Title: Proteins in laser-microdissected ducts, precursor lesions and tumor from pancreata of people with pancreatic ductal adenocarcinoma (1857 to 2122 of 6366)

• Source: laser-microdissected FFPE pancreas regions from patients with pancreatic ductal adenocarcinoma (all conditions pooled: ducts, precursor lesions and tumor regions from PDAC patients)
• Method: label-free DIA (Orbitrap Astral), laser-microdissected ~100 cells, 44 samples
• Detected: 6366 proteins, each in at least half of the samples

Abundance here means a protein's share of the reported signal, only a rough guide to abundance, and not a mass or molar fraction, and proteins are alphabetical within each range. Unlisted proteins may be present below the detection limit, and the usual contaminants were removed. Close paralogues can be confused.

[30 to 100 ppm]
Gene,Accession
AACS,Q86V21
ABCC3,O15438
ABCD3,P28288
ACADSB,P45954
ACSL1,P33121
ACTL6A,O96019
ADRM1,Q16186
AFDN,P55196
AGFG1,P52594
AGL,P35573
AGO1,Q9UL18
AKAP9,Q99996
ALDH18A1,P54886
ALDH4A1,P30038
AP3D1,O14617
APOA4,P06727
APOD,P05090
APPL2,Q8NEU8
AQR,O60306
ARFGAP3,Q9NP61
ARHGEF1,Q92888
ARMC10,Q8N2F6
ASNS,P08243
ATP2B4,P23634
ATP6V0A1,Q93050
ATP6V0D1,P61421
ATXN2L,Q8WWM7
BACC1,Q8IXM2
BAG3,O95817
BAX,Q07812
C4BPA,P04003
C9,P02748
CAB39,Q9Y376
CASK,O14936
CAVIN3,Q969G5
CBX1,P83916
CCDC47,Q96A33
CD47,Q08722
CFI,P05156
CHAMP1,Q96JM3
CHMP2B,Q9UQN3
CHMP5,Q9NZZ3
CHP1,Q99653
CHTOP,Q9Y3Y2
CLMN,Q96JQ2
CNOT1,A5YKK6
COPS8,Q99627
CPT2,P23786
CRNKL1,Q9BZJ0
CSK,P41240
CSTF3,Q12996
CTNNBL1,Q8WYA6
DCAKD,Q8WVC6
DDI2,Q5TDH0
DDX19A,Q9NUU7
DHRS4,Q9BTZ2
DIAPH1,O60610
DRG1,Q9Y295
DST,Q03001
DTD1,Q8TEA8
DYNC1LI2,O43237
EBNA1BP2,Q99848
ECHDC2,Q86YB7
EIF2A,Q9BY44
EIF2AK2,P19525
EIF2B3,Q9NR50
EIF3J,O75822
EIF5B,O60841
ELOC,Q15369
EPPK1,P58107
ERG28,Q9UKR5
ESRP1,Q6NXG1
EXOC4,Q96A65
EXOSC10,Q01780
F9,P00740
FAHD2A,Q96GK7
FERMT1,Q9BQL6
FERMT2,Q96AC1
FERMT3,Q86UX7
FHL3,Q13643
FMOD,Q06828
GCLM,P48507
GGCT,O75223
GGH,Q92820
GMPPA,Q96IJ6
GOLIM4,O00461
GOLT1B,Q9Y3E0
GPS1,Q13098
GPX8,Q8TED1
GSDMD,P57764
HDGFL2,Q7Z4V5
HGD,Q93099
HLA-DRA,P01903
HTATSF1,O43719
HTRA2,O43464
IGHV3-30/IGHV3-30-3/IGHV3-30-5,P01768
IGHV3-74,A0A0B4J1X5
IGLV1-47,P01700
ILKAP,Q9H0C8
ILVBL,A1L0T0
IPO4,Q8TEX9
IPO5,O00410
IPO9,Q96P70
ITGB6,P18564
ITIH4,Q14624
KLC4,Q9NSK0
KNG1,P01042
KPNA6,O60684
LAMC2,Q13753
LAMTOR4,Q0VGL1
LBP,P18428
LCN2,P80188
LHPP,Q9H008
LPCAT2,Q7L5N7
LRBA,P50851
LSR,Q86X29
M6PR,P20645
MAN1A1,P33908
MAN2A1,Q16706
MANF,P55145
MAPK14,Q16539
MCM6,Q14566
MECP2,P51608
MIA2,Q96PC5
MINK1,Q8N4C8
MISP,Q8IVT2
MRPL19,P49406
MRPL46,Q9H2W6
MSH2,P43246
MT-CYB,P00156
MTREX,P42285
MYBBP1A,Q9BQG0
MYCBP,Q99417
MYG1,Q9HB07
MYO6,Q9UM54
NAA15,Q9BXJ9
NADK2,Q4G0N4
NAPG,Q99747
NAT10,Q9H0A0
NDUFB1,O75438
NFIC,P08651
NIPSNAP1,Q9BPW8
NMD3,Q96D46
NMES1,Q9C002
NOMO1,Q15155
NOP2,P46087
NRM,Q8IXM6
NSDHL,Q15738
NSUN2,Q08J23
NUDT16,Q96DE0
NUP133,Q8WUM0
NUP155,O75694
NUP98,P52948
OFD1,O75665
OGA,O60502
OGFR,Q9NZT2
OPA1,O60313
PAK4,O96013
PALS2,Q9NZW5
PARP4,Q9UKK3
PBXIP1,Q96AQ6
PCK2,Q16822
PES1,O00541
PFDN2,Q9UHV9
PGAM5,Q96HS1
PITPNB,P48739
PLAA,Q9Y263
PLBD1,Q6P4A8
PLD1,Q13393
PLSCR3,Q9NRY6
PNPO,Q9NVS9
POLR2E,P19388
PPIH,O43447
PPME1,Q9Y570
PPP1CC,P36873
PPP1R18,Q6NYC8
PRKAG1,P54619
PRKG1,Q13976
PRPF4,O43172
PRRC2C,Q9Y520
PSIP1,O75475
PSMB10,P40306
PSMD9,O00233
PTER,Q96BW5
PTGIS,Q16647
PTK2,Q05397
PTMA,P06454
PTPA,Q15257
PTPRE,P23469
PTPRK,Q15262
QDPR,P09417
RAB11FIP5,Q9BXF6
RAB21,Q9UL25
RAB32,Q13637
RAB3GAP2,Q9H2M9
RAD21,O60216
RBM12,Q9NTZ6
RBMXL1,Q96E39
RCN2,Q14257
RDH13,Q8NBN7
RDH14,Q9HBH5
REG3A,Q06141
RHEB,Q15382
RIC8A,Q9NPQ8
RPA2,P15927
RPL10,P27635
RRP15,Q9Y3B9
RTN3,O95197
SARG,Q9BW04
SCLY,Q96I15
SDAD1,Q9NVU7
SEC13,P55735
SEC63,Q9UGP8
SH3PXD2B,A1X283
SHMT1,P34896
SLC27A1,Q6PCB7
SLC30A7,Q8NEW0
SLC39A7,Q92504
SLK,Q9H2G2
SNX1,Q13596
SPON1,Q9HCB6
SQSTM1,Q13501
SRP68,Q9UHB9
SRRM1,Q8IYB3
STK24,Q9Y6E0
STK39,Q9UEW8
STXBP1,P61764
STXBP3,O00186
SUCLA2,Q9P2R7
SUPT5H,O00267
SYNJ2BP,P57105
TBC1D10B,Q4KMP7
TBL2,Q9Y4P3
TEX264,Q9Y6I9
TIMM9,Q9Y5J7
TKFC,Q3LXA3
TMEM30B,Q3MIR4
TMX3,Q96JJ7
TNS3,Q68CZ2
TPD52,P55327
TRIR,Q9BQ61
TTC1,Q99614
TTR,P02766
TWF2,Q6IBS0
TXLNA,P40222
UAP1,Q16222
UBA5,Q9GZZ9
UBE2L6,O14933
UBL4A,P11441
UFD1,Q92890
USP39,Q53GS9
UTRN,P46939
VAC14,Q08AM6
VAMP5,O95183
VMP1,Q96GC9
VPS25,Q9BRG1
VPS26B,Q4G0F5
WDPCP,O95876
WDR13,Q9H1Z4
WDR36,Q8NI36
WDR81,Q562E7
YES1,P07947
YLPM1,P49750
YTHDC1,Q96MU7
ZNF185,O15231
ZNF326,Q5BKZ1